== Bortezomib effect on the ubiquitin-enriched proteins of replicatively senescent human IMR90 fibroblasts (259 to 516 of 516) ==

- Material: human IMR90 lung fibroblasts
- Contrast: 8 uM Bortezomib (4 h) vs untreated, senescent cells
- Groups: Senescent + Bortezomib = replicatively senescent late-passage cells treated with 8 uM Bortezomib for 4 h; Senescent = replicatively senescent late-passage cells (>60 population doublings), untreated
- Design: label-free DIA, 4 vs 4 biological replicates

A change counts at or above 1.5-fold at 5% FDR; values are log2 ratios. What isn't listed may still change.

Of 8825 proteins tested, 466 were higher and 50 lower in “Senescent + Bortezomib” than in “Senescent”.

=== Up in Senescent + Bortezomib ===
- CCNB1 – G2/mitotic-specific cyclin-B1: +1.1, 4/4 agree, q=1e-06
- MAGED1 – Melanoma-associated antigen D1: +1.1, 4/4 agree, q=2e-08
- CHN1 – N-chimaerin: +1.1, 4/4 agree, q=3e-08
- ZXDC – Zinc finger protein ZXDC: +1.1, 4/4 agree, q=0.009
- SGCB – Beta-sarcoglycan: +1.1, 4/4 agree, q=7e-08
- SREBF1 – Sterol regulatory element-binding protein 1: +1.1, 4/4 agree, q=4e-05
- SOCS5 – Suppressor of cytokine signaling 5: +1.1, 4/4 agree, q=0.0003
- PIAS3 – E3 SUMO-protein ligase PIAS3: +1.1, 4/4 agree, q=1e-07
- TNKS – Poly [ADP-ribose] polymerase tankyrase-1: +1.1, 4/4 agree, q=0.0002
- HOXB6 – Homeobox protein Hox-B6: +1.1, 4/4 agree, q=0.0001
- RIN2 – Ras and Rab interactor 2: +1.1, 4/4 agree, q=7e-06
- CENPT – Centromere protein T: +1.0, 4/4 agree, q=2e-05
- BRMS1 – Breast cancer metastasis-suppressor 1: +1.0, 4/4 agree, q=6e-07
- TAMALIN – Protein TAMALIN: +1.0, 4/4 agree, q=0.006
- ANKRD12 – Ankyrin repeat domain-containing protein 12: +1.0, 4/4 agree, q=0.008
- PNPLA2 – Patatin-like phospholipase domain-containing protein 2: +1.0, 4/4 agree, q=5e-07
- SLFN12 – Ribonuclease SLFN12: +1.0, 4/4 agree, q=0.01
- AFF1 – AF4/FMR2 family member 1: +1.0, 4/4 agree, q=0.005
- TSPYL1 – Testis-specific Y-encoded-like protein 1: +1.0, 4/4 agree, q=3e-08
- ZBTB1 – Zinc finger and BTB domain-containing protein 1: +1.0, 4/4 agree, q=0.0002
- ZNF703 – Zinc finger protein 703: +1.0, 4/4 agree, q=1e-07
- KLF13 – Krueppel-like factor 13: +1.0, 4/4 agree, q=0.0003
- PPP1R3C – Protein phosphatase 1 regulatory subunit 3C: +1.0, 4/4 agree, q=0.001
- NRIP1 – Nuclear receptor-interacting protein 1: +1.0, 4/4 agree, q=9e-05
- CSTPP1 – Centriolar satellite-associated tubulin polyglutamylase complex regulator 1: +1.0, 4/4 agree, q=0.002
- POLH – DNA polymerase eta: +1.0, 4/4 agree, q=4e-05
- MAP9 – Microtubule-associated protein 9: +1.0, 4/4 agree, q=0.008
- NUSAP1 – Nucleolar and spindle-associated protein 1: +1.0, 4/4 agree, q=0.0001
- KLHL21 – Kelch-like protein 21: +1.0, 4/4 agree, q=1e-07
- TAF7 – Transcription initiation factor TFIID subunit 7: +1.0, 4/4 agree, q=1e-07
- ZBTB46 – Zinc finger and BTB domain-containing protein 46: +1.0, 4/4 agree, q=0.001
- ELL2 – RNA polymerase II elongation factor ELL2: +1.0, 4/4 agree, q=2e-05
- OSR1 – Protein odd-skipped-related 1: +1.0, 4/4 agree, q=3e-05
- PPDPF – Pancreatic progenitor cell differentiation and proliferation factor: +1.0, 4/4 agree, q=2e-05
- BDNF – Neurotrophic factor BDNF precursor form: +1.0, 4/4 agree, q=2e-05
- MAFF – Transcription factor MafF: +1.0, 4/4 agree, q=1e-07
- IL32 – Interleukin-32: +1.0, 4/4 agree, q=0.0001
- NAV2 – Neuron navigator 2: +1.0, 4/4 agree, q=2e-06
- ATF6 – Activating transcription factor 6: +1.0, 4/4 agree, q=1e-06
- LONP2 – Lon protease homolog 2, peroxisomal: +1.0, 4/4 agree, q=4e-08
- TNFAIP1 – BTB/POZ domain-containing adapter for CUL3-mediated RhoA degradation protein 2: +1.0, 4/4 agree, q=1e-05
- GMNN – Geminin: +1.0, 4/4 agree, q=4e-05
- PCLAF – PCNA-associated factor: +1.0, 4/4 agree, q=0.0001
- BLZF1 – Golgin-45: +1.0, 4/4 agree, q=5e-07
- ASB8 – Ankyrin repeat and SOCS box protein 8: +1.0, 4/4 agree, q=0.0004
- KIF18A – Kinesin-like protein KIF18A: +0.9, 4/4 agree, q=0.0008
- PIMREG – Protein PIMREG: +0.9, 4/4 agree, q=9e-05
- POLD4 – DNA polymerase delta subunit 4: +0.9, 4/4 agree, q=9e-05
- SMIM14 – Small integral membrane protein 14: +0.9, 4/4 agree, q=0.006
- TRIM35 – E3 ubiquitin-protein ligase TRIM35: +0.9, 4/4 agree, q=0.01
- CEP15 – Centrosomal protein 15: +0.9, 4/4 agree, q=0.02
- BNIP3 – BCL2/adenovirus E1B 19 kDa protein-interacting protein 3: +0.9, 4/4 agree, q=2e-05
- CLIP4 – CAP-Gly domain-containing linker protein 4: +0.9, 4/4 agree, q=3e-05
- TBX3 – T-box transcription factor TBX3: +0.9, 4/4 agree, q=1e-06
- TPX2 – Targeting protein for Xklp2: +0.9, 4/4 agree, q=1e-05
- HIPK2 – Homeodomain-interacting protein kinase 2: +0.9, 4/4 agree, q=0.05
- ZNF777 – Zinc finger protein 777: +0.9, 4/4 agree, q=6e-06
- CEBPD – CCAAT/enhancer-binding protein delta: +0.9, 4/4 agree, q=0.0009
- CXXC5 – CXXC-type zinc finger protein 5: +0.9, 4/4 agree, q=0.0008
- ZUP1 – Zinc finger-containing ubiquitin peptidase 1: +0.9, 4/4 agree, q=0.009
- C8orf76 – Uncharacterized protein C8orf76: +0.9, 4/4 agree, q=0.02
- TSPYL4 – Testis-specific Y-encoded-like protein 4: +0.9, 4/4 agree, q=2e-05
- ATF6B – Cyclic AMP-dependent transcription factor ATF-6 beta: +0.9, 4/4 agree, q=1e-06
- CEP20 – Centrosomal protein 20: +0.9, 4/4 agree, q=4e-05
- RND3 – Rho-related GTP-binding protein RhoE: +0.9, 4/4 agree, q=3e-08
- CCNB2 – G2/mitotic-specific cyclin-B2: +0.9, 4/4 agree, q=2e-05
- JUN – Transcription factor Jun: +0.9, 4/4 agree, q=4e-07
- FZR1 – Fizzy-related protein homolog: +0.9, 4/4 agree, q=1e-05
- SGO2 – Shugoshin 2: +0.9, 4/4 agree, q=0.001
- RIT1 – GTP-binding protein Rit1: +0.9, 4/4 agree, q=4e-05
- YPEL5 – Protein yippee-like 5: +0.9, 4/4 agree, q=1e-06
- ZNF791 – Zinc finger protein 791: +0.9, 4/4 agree, q=0.0006
- PJA2 – E3 ubiquitin-protein ligase Praja-2: +0.9, 4/4 agree, q=4e-06
- CENPE – Centromere-associated protein E: +0.9, 4/4 agree, q=1e-05
- CCND3 – G1/S-specific cyclin-D3: +0.9, 4/4 agree, q=7e-06
- TRUB2 – Pseudouridylate synthase TRUB2, mitochondrial: +0.9, 4/4 agree, q=4e-06
- ZKSCAN1 – Zinc finger protein with KRAB and SCAN domains 1: +0.9, 4/4 agree, q=5e-05
- GPANK1 – G patch domain and ankyrin repeat-containing protein 1: +0.9, 4/4 agree, q=0.0002
- BCAS4 – Breast carcinoma-amplified sequence 4: +0.9, 4/4 agree, q=0.0004
- MIIP – Migration and invasion-inhibitory protein: +0.9, 4/4 agree, q=0.0002
- SUPT20H – Transcription factor SPT20 homolog: +0.9, 4/4 agree, q=0.0005
- ECT2 – Protein ECT2: +0.9, 4/4 agree, q=1e-05
- PLIN2 – Perilipin-2: +0.8, 4/4 agree, q=0.0001
- FOSL2 – Fos-related antigen 2: +0.8, 4/4 agree, q=2e-06
- RFWD3 – E3 ubiquitin-protein ligase RFWD3: +0.8, 4/4 agree, q=0.0002
- ZNHIT3 – Zinc finger HIT domain-containing protein 3: +0.8, 4/4 agree, q=0.0002
- GPATCH2L – G patch domain-containing protein 2-like: +0.8, 4/4 agree, q=0.008
- GEM – GTP-binding protein GEM: +0.8, 4/4 agree, q=6e-05
- RNF6 – E3 ubiquitin-protein ligase RNF6: +0.8, 4/4 agree, q=6e-05
- TMEM158 – Transmembrane protein 158: +0.8, 4/4 agree, q=0.002
- BIRC5 – Baculoviral IAP repeat-containing protein 5: +0.8, 4/4 agree, q=0.008
- TRABD2A – Metalloprotease TIKI1: +0.8, 4/4 agree, q=0.01
- SLBP – Histone RNA hairpin-binding protein: +0.8, 4/4 agree, q=0.0007
- AMOTL1 – Angiomotin-like protein 1: +0.8, 4/4 agree, q=3e-08
- FOSL1 – Fos-related antigen 1: +0.8, 4/4 agree, q=9e-05
- SNAPC1 – snRNA-activating protein complex subunit 1: +0.8, 4/4 agree, q=0.0005
- PMF1 – Polyamine-modulated factor 1: +0.8, 4/4 agree, q=3e-06
- LMO4 – LIM domain transcription factor LMO4: +0.8, 4/4 agree, q=0.001
- TCEAL4 – Transcription elongation factor A protein-like 4: +0.8, 4/4 agree, q=6e-06
- KIF22 – Kinesin-like protein KIF22: +0.8, 4/4 agree, q=0.0001
- NSUN3 – tRNA (cytosine(34)-C(5))-methyltransferase, mitochondrial: +0.8, 4/4 agree, q=0.03
- UBE2S – Ubiquitin-conjugating enzyme E2 S: +0.8, 4/4 agree, q=1e-06
- SARAF – Store-operated calcium entry-associated regulatory factor: +0.8, 4/4 agree, q=9e-05
- TAF9 – Transcription initiation factor TFIID subunit 9: +0.8, 4/4 agree, q=7e-07
- AJUBA – LIM domain-containing protein ajuba: +0.8, 4/4 agree, q=0.0009
- PRDM8 – PR domain zinc finger protein 8: +0.8, 4/4 agree, q=1e-07
- KLHDC10 – Kelch domain-containing protein 10: +0.8, 4/4 agree, q=5e-05
- WHR1 – Winged helix repair factor 1: +0.8, 4/4 agree, q=0.0008
- USP22 – Ubiquitin carboxyl-terminal hydrolase 22: +0.8, 4/4 agree, q=3e-05
- ASH1L – Histone-lysine N-methyltransferase ASH1L: +0.8, 4/4 agree, q=0.0003
- PHF20L1 – PHD finger protein 20-like protein 1: +0.8, 4/4 agree, q=0.0004
- RNF166 – E3 ubiquitin-protein ligase RNF166: +0.8, 4/4 agree, q=0.01
- KDM5B – Lysine-specific demethylase 5B: +0.8, 4/4 agree, q=2e-06
- KIF20A – Kinesin-like protein KIF20A: +0.8, 4/4 agree, q=5e-05
- ABHD4 – (Lyso)-N-acylphosphatidylethanolamine lipase: +0.8, 4/4 agree, q=9e-06
- MZT2B – Mitotic-spindle organizing protein 2B: +0.8, 4/4 agree, q=6e-08
- DTL – Denticleless protein homolog: +0.8, 4/4 agree, q=0.0001
- IFFO2 – Intermediate filament family orphan 2: +0.8, 4/4 agree, q=3e-05
- SDE2 – Splicing regulator SDE2: +0.8, 4/4 agree, q=0.0004
- INHBA – Inhibin beta A chain: +0.8, 4/4 agree, q=9e-07
- APPBP2 – Amyloid protein-binding protein 2: +0.8, 4/4 agree, q=2e-05
- RBIS – Ribosomal biogenesis factor: +0.8, 4/4 agree, q=1e-05
- BUB1 – Mitotic checkpoint serine/threonine-protein kinase BUB1: +0.8, 4/4 agree, q=9e-05
- DNAJB9 – DnaJ homolog subfamily B member 9: +0.8, 4/4 agree, q=0.003
- MBIP – MAP3K12-binding inhibitory protein 1: +0.8, 4/4 agree, q=0.002
- CCNA2 – Cyclin-A2: +0.8, 4/4 agree, q=0.0002
- CDKN1B – Cyclin-dependent kinase inhibitor 1B: +0.8, 4/4 agree, q=0.0005
- ARHGAP11A – Rho GTPase-activating protein 11A: +0.8, 4/4 agree, q=0.0009
- TERF2IP – Telomeric repeat-binding factor 2-interacting protein 1: +0.8, 4/4 agree, q=8e-08
- RNF145 – RING finger protein 145: +0.8, 4/4 agree, q=0.002
- ZNF121 – Zinc finger protein 121: +0.8, 4/4 agree, q=0.0005
- TADA2A – Transcriptional adapter 2-alpha: +0.8, 4/4 agree, q=0.004
- CENPU – Centromere protein U: +0.8, 4/4 agree, q=0.0002
- RNF168 – E3 ubiquitin-protein ligase RNF168: +0.8, 4/4 agree, q=0.0001
- OXTR – Oxytocin receptor: +0.8, 4/4 agree, q=5e-06
- ELF4 – ETS-related transcription factor Elf-4: +0.8, 4/4 agree, q=0.01
- ZFPM1 – Zinc finger protein ZFPM1: +0.8, 4/4 agree, q=0.006
- CTNNAL1 – Alpha-catulin: +0.8, 4/4 agree, q=2e-05
- CCHCR1 – Coiled-coil alpha-helical rod protein 1: +0.8, 4/4 agree, q=0.002
- STARD4 – StAR-related lipid transfer protein 4: +0.8, 4/4 agree, q=0.0006
- CBY1 – Protein chibby homolog 1: +0.7, 4/4 agree, q=0.005
- AFF4 – AF4/FMR2 family member 4: +0.7, 4/4 agree, q=2e-07
- RNF115 – E3 ubiquitin-protein ligase RNF115: +0.7, 4/4 agree, q=0.005
- CKAP2 – Cytoskeleton-associated protein 2: +0.7, 4/4 agree, q=0.0001
- NR1H2 – Oxysterols receptor LXR-beta: +0.7, 4/4 agree, q=0.008
- FBXO11 – F-box only protein 11: +0.7, 4/4 agree, q=2e-05
- ARID5B – AT-rich interactive domain-containing protein 5B: +0.7, 4/4 agree, q=9e-07
- POLR3D – DNA-directed RNA polymerase III subunit RPC4: +0.7, 4/4 agree, q=3e-06
- GON4L – GON-4-like protein: +0.7, 4/4 agree, q=0.0001
- TMBIM6 – Bax inhibitor 1: +0.7, 4/4 agree, q=3e-07
- CENPF – Centromere protein F: +0.7, 4/4 agree, q=7e-06
- TCF12 – Transcription factor 12: +0.7, 4/4 agree, q=8e-07
- ZMAT3 – Zinc finger matrin-type protein 3: +0.7, 4/4 agree, q=0.002
- SNRNP35 – U11/U12 small nuclear ribonucleoprotein 35 kDa protein: +0.7, 4/4 agree, q=0.002
- SPIN4 – Spindlin-4: +0.7, 4/4 agree, q=0.008
- GBP3 – Guanylate-binding protein 3: +0.7, 4/4 agree, q=0.0005
- KLF4 – Krueppel-like factor 4: +0.7, 4/4 agree, q=0.01
- DYNLT2B – Dynein light chain Tctex-type protein 2B: +0.7, 4/4 agree, q=0.01
- CEP164 – Centrosomal protein of 164 kDa: +0.7, 4/4 agree, q=0.02
- PNMA1 – Paraneoplastic antigen Ma1: +0.7, 4/4 agree, q=1e-06
- MAPKAPK5 – MAP kinase-activated protein kinase 5: +0.7, 4/4 agree, q=0.009
- HMG20B – SWI/SNF-related matrix-associated actin-dependent regulator of chromatin subfamily E member 1-related: +0.7, 4/4 agree, q=1e-06
- INO80E – INO80 complex subunit E: +0.7, 4/4 agree, q=0.0006
- WEE1 – Wee1-like protein kinase: +0.7, 4/4 agree, q=1e-05
- DCAF4 – DDB1- and CUL4-associated factor 4: +0.7, 4/4 agree, q=0.002
- AURKA – Aurora kinase A: +0.7, 4/4 agree, q=2e-05
- IFRD1 – Interferon-related developmental regulator 1: +0.7, 4/4 agree, q=0.0001
- ETNK1 – Ethanolamine kinase 1: +0.7, 4/4 agree, q=5e-05
- DCAF15 – DDB1- and CUL4-associated factor 15: +0.7, 4/4 agree, q=0.0008
- CCNQ – Cyclin-Q: +0.7, 4/4 agree, q=0.0008
- SESN2 – Sestrin-2: +0.7, 4/4 agree, q=1e-05
- GGNBP2 – Gametogenetin-binding protein 2: +0.7, 4/4 agree, q=0.0007
- CDCA7 – Cell division cycle-associated protein 7: +0.7, 4/4 agree, q=0.002
- MLF2 – Myeloid leukemia factor 2: +0.7, 4/4 agree, q=1e-07
- KCTD20 – BTB/POZ domain-containing protein KCTD20: +0.7, 4/4 agree, q=0.0005
- PLEKHH3 – Pleckstrin homology domain-containing family H member 3: +0.7, 4/4 agree, q=0.0005
- SH3BP5 – SH3 domain-binding protein 5: +0.7, 4/4 agree, q=0.005
- SELENOS – Selenoprotein S: +0.7, 4/4 agree, q=0.0002
- ERRFI1 – ERBB receptor feedback inhibitor 1: +0.7, 4/4 agree, q=0.002
- BTRC – F-box/WD repeat-containing protein 1A: +0.7, 4/4 agree, q=0.0002
- ZNF146 – Zinc finger protein OZF: +0.7, 4/4 agree, q=0.008
- GNB5 – Guanine nucleotide-binding protein subunit beta-5: +0.7, 4/4 agree, q=0.002
- CCDC82 – Coiled-coil domain-containing protein 82: +0.7, 4/4 agree, q=0.0006
- ZWINT – Outer kinetochore KNL1 complex subunit ZWINT: +0.7, 4/4 agree, q=0.0002
- SPOP – Speckle-type POZ protein: +0.7, 4/4 agree, q=0.0005
- CUEDC2 – CUE domain-containing protein 2: +0.7, 4/4 agree, q=2e-05
- RRP36 – Ribosomal RNA processing protein 36 homolog: +0.7, 4/4 agree, q=6e-06
- MAEA – E3 ubiquitin-protein transferase MAEA: +0.7, 4/4 agree, q=3e-06
- LRRC41 – Leucine-rich repeat-containing protein 41: +0.7, 4/4 agree, q=7e-07
- FBXO5 – F-box only protein 5: +0.7, 4/4 agree, q=0.002
- OTUD5 – OTU domain-containing protein 5: +0.7, 4/4 agree, q=7e-06
- AP3S2 – AP-3 complex subunit sigma-2: +0.7, 4/4 agree, q=0.001
- FEM1C – Protein fem-1 homolog C: +0.7, 4/4 agree, q=0.0002
- TFPT – TCF3 fusion partner: +0.7, 4/4 agree, q=0.006
- SALL2 – Sal-like protein 2: +0.7, 4/4 agree, q=0.006
- PPP1R35 – Protein phosphatase 1 regulatory subunit 35: +0.7, 4/4 agree, q=0.002
- TGIF1 – Homeobox protein TGIF1: +0.7, 4/4 agree, q=0.002
- ZNF24 – Zinc finger protein 24: +0.7, 4/4 agree, q=3e-05
- FAM32A – Protein FAM32A: +0.7, 4/4 agree, q=6e-06
- AMOT – Angiomotin: +0.7, 4/4 agree, q=0.02
- HDAC5 – Histone deacetylase 5: +0.7, 4/4 agree, q=0.003
- H3BMM0 – Ubiquitin-conjugating enzyme E2 W: +0.7, 4/4 agree, q=0.0009
- TAF9B – Transcription initiation factor TFIID subunit 9B: +0.7, 4/4 agree, q=0.0004
- ZNF143 – Zinc finger protein 143: +0.7, 4/4 agree, q=7e-06
- ZNHIT6 – Box C/D snoRNA protein 1: +0.7, 4/4 agree, q=6e-06
- MCRS1 – Microspherule protein 1: +0.7, 4/4 agree, q=9e-05
- SBNO2 – Protein strawberry notch homolog 2: +0.6, 4/4 agree, q=0.02
- ZC3H3 – Zinc finger CCCH domain-containing protein 3: +0.6, 4/4 agree, q=0.002
- BBS5 – BBSome complex member BBS5: +0.6, 4/4 agree, q=0.02
- CLSPN – Claspin: +0.6, 4/4 agree, q=0.003
- SYF2 – Pre-mRNA-splicing factor SYF2: +0.6, 4/4 agree, q=0.0001
- STIL – SCL-interrupting locus protein: +0.6, 4/4 agree, q=0.003
- MLPH – Melanophilin: +0.6, 4/4 agree, q=7e-06
- MBD4 – Methyl-CpG-binding domain protein 4: +0.6, 4/4 agree, q=0.0001
- TERF1 – Telomeric repeat-binding factor 1: +0.6, 4/4 agree, q=0.001
- SREBF2 – Sterol regulatory element-binding protein 2: +0.6, 4/4 agree, q=0.0003
- HMGXB3 – HMG domain-containing protein 3: +0.6, 4/4 agree, q=0.009
- TRIM8 – E3 ubiquitin-protein ligase TRIM8: +0.6, 4/4 agree, q=0.01
- PPARD – Peroxisome proliferator-activated receptor delta: +0.6, 4/4 agree, q=0.008
- ITPRIP – Inositol 1,4,5-trisphosphate receptor-interacting protein: +0.6, 4/4 agree, q=5e-07
- KIF18B – Kinesin-like protein KIF18B: +0.6, 4/4 agree, q=0.001
- KIAA0586 – Protein TALPID3: +0.6, 4/4 agree, q=0.03
- PRMT2 – Protein arginine N-methyltransferase 2: +0.6, 4/4 agree, q=0.009
- KLF3 – Krueppel-like factor 3: +0.6, 4/4 agree, q=0.03
- FLYWCH1 – FLYWCH-type zinc finger-containing protein 1: +0.6, 4/4 agree, q=0.003
- STK17A – Serine/threonine-protein kinase 17A: +0.6, 4/4 agree, q=8e-06
- ELK3 – ETS domain-containing protein Elk-3: +0.6, 4/4 agree, q=0.0004
- SKI – Ski oncogene: +0.6, 4/4 agree, q=4e-05
- BNIP3L – BCL2/adenovirus E1B 19 kDa protein-interacting protein 3-like: +0.6, 4/4 agree, q=2e-05
- TSEN34 – tRNA-splicing endonuclease subunit Sen34: +0.6, 4/4 agree, q=2e-07
- S100PBP – S100P-binding protein: +0.6, 4/4 agree, q=0.02
- TTC33 – Tetratricopeptide repeat protein 33: +0.6, 4/4 agree, q=0.0008
- IFT43 – Intraflagellar transport protein 43 homolog: +0.6, 4/4 agree, q=0.005
- KIFC1 – Kinesin-like protein KIFC1: +0.6, 4/4 agree, q=0.0007
- RAD51AP1 – RAD51-associated protein 1: +0.6, 4/4 agree, q=0.0009
- ZBED6 – Zinc finger BED domain-containing protein 6: +0.6, 4/4 agree, q=0.02
- MARCHF6 – E3 ubiquitin-protein ligase MARCHF6: +0.6, 4/4 agree, q=3e-05
- JRKL – Jerky protein homolog-like: +0.6, 4/4 agree, q=7e-06
- TLE5 – TLE family member 5: +0.6, 4/4 agree, q=2e-06
- KDM4A – Lysine-specific demethylase 4A: +0.6, 4/4 agree, q=9e-06
- PICK1 – PRKCA-binding protein: +0.6, 4/4 agree, q=0.002
- ODF2 – Outer dense fiber protein 2: +0.6, 4/4 agree, q=0.001
- PRICKLE1 – Prickle-like protein 1: +0.6, 4/4 agree, q=0.002
- INCENP – Inner centromere protein: +0.6, 4/4 agree, q=0.0007
- MIER2 – Mesoderm induction early response protein 2: +0.6, 4/4 agree, q=0.0009
- MSANTD4 – Myb/SANT-like DNA-binding domain-containing protein 4: +0.6, 4/4 agree, q=0.03
- BRCA1 – Breast cancer type 1 susceptibility protein: +0.6, 4/4 agree, q=0.01
- TBX5 – T-box transcription factor TBX5: +0.6, 4/4 agree, q=0.003
- CYBA – Cytochrome b-245 light chain: +0.6, 4/4 agree, q=6e-05
- AR – Androgen receptor: +0.6, 4/4 agree, q=0.01
- TNRC18 – Trinucleotide repeat-containing gene 18 protein: +0.6, 4/4 agree, q=3e-05
- PHLDA2 – Pleckstrin homology-like domain family A member 2: +0.6, 4/4 agree, q=3e-06
- GLRX2 – Glutaredoxin-2, mitochondrial: +0.6, 4/4 agree, q=0.008
- SPRYD3 – SPRY domain-containing protein 3: +0.6, 4/4 agree, q=0.001
- DDA1 – DET1- and DDB1-associated protein 1: +0.6, 4/4 agree, q=0.0005
- ARMCX5 – Armadillo repeat-containing X-linked protein 5: +0.6, 4/4 agree, q=0.04
- ZNF106 – Zinc finger protein 106: +0.6, 4/4 agree, q=0.0004
- NRG1 – Pro-neuregulin-1, membrane-bound isoform: +0.6, 4/4 agree, q=0.006